## RHO family-interacting cell polarization regulator 1 (fam65a), Danio rerio

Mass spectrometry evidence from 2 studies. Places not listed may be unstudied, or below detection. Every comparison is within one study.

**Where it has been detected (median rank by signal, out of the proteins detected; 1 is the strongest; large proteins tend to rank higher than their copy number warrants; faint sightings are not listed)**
- larval trunk: no. 2600 of 5700 (1 study)
- ventricle: no. 2700 of 5000 (1 study)
- atrium: no. 3200 of 5300 (1 study)